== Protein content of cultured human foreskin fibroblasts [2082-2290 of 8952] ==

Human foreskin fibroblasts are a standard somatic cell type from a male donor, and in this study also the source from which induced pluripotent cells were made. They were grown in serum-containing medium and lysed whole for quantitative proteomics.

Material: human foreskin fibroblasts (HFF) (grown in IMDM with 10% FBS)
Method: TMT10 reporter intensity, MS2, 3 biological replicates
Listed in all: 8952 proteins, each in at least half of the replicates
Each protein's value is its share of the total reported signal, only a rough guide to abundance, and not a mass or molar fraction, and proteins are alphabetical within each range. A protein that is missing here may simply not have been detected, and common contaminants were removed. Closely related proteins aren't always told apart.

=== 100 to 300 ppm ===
AACS
ABHD14B
ACAD9
AKT2
ALDH16A1
ALDH3A2
ARHGAP5
ARHGEF18
ARHGEF40
ARID4B
ARPC1B
ASL
ATAD3A
BANF1
BAZ1A
BCAP29
BCCIP
BUB1
BUB1B
BUB3
CAMSAP2
CANT1
CAPN5
CARS2
CBX1
CBX5
CC2D1B
CCDC22
CCDC50
CD55
CD9
CDC42BPA
CLTB
CMTR1
COG1
COG4
COL2A1
COPZ2
CPPED1
CRIP2
CRYAB
CSTF3
CYRIB
DDX52
DECR2
DHX57
DIMT1
DLG1
DNAJC1
DNMBP
DOCK5
DYNLL1
ECM1
EIF1AX
EIF3K
EIF4A2
ELAC2
EMD
EP400
EPHX1
ESF1
FAM98A
FMR1
FOXK1
FRMD6
FSTL1
GATAD2B
GFPT2
GIGYF1
GIT2
GOLM1
GPHN
GPX7
GRB2
GRHPR
GTF3C2
H0YHG0 (DnaJ homolog subfamily C member 14)
HAUS6
HEXIM1
HMGCL
HOMER3
IFIT5
IGFBP3
INPP5F
KANK1
KDM3A
KIF1C
KIF21A
KIF5C
KYAT3
LAMP1
LANCL1
LNPEP
LOX
MAGT1
MARK3
MAT2B
MATN2
MAVS
MCCC2
ME2
MFN1
MICU1
MOSPD2
MRPL2
MRPL3
MRPS26
MTCL1
MXRA8
MYCBP2
NAA25
NCK1
NDUFA10
NDUFB10
NELFA
NF2
NFKB1
NOL10
NOL11
NPC1
NSD1
NUDCD3
NUP160
OSBPL9
PANK4
PATL1
PC
PDCL3
PELP1
PHF5A
PHLDB2
PI4K2A
PKN2
PLCB4
POFUT2
POGLUT1
POGLUT3
POLDIP3
PPIL1
PPP1R10
PPP1R21
PPP4R3A
PRCP
PRKCD
PRPSAP2
PSME2
PTMA
PTPRF
PTPRG
PTPRZ1
RAB34
RASA3
RB1CC1
RBM19
RCN2
RETSAT
RND3
RNMT
RPL38
RPS27L
RTCA
SHMT1
SLC44A2
SOAT1
SOD1
SORD
SPDL1
SRP9
SSR3
STAT2
STK26
STX18
STXBP2
SURF6
TAF6
TBCB
TFIP11
THOC3
TLE3
TPMT
TRIM24
TRIP6
TSNAX
TTC27
TTC28
TTF2
TXLNG
UBA3
UBR1
UBR2
UCHL3
USP11
USP16
USP48
USP8
VAPB
VPS18
VPS33A
VPS45
VTA1
WASH3P/WASH2P/WASHC1
WDR5
WFS1
WNK3
XRCC4
YAP1
ZC3H11A
ZNF207
ZNF622